# Protein wntless homolog (WLS) in Gallus gallus

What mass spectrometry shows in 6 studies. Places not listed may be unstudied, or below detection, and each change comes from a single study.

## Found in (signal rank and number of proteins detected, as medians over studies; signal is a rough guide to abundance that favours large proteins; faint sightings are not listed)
chondrogenic micromass culture	rank 1400 of 5900 (1 study)
midbrain	rank 2400 of 5800 (1 study)
DF-1 cells (Gallus gallus with Infectious bursal disease virus)	rank 1800 of 2900 (1 study)
brain	rank 3400 of 6300 (1 study)
bursa of Fabricius (Gallus gallus with Reticuloendotheliosis virus)	rank 3900 of 5600 (1 study)

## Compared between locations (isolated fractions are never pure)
Gallus gallus embryo cells; migrasomes (collagen) vs cell body: 3.6-fold higher (n=3)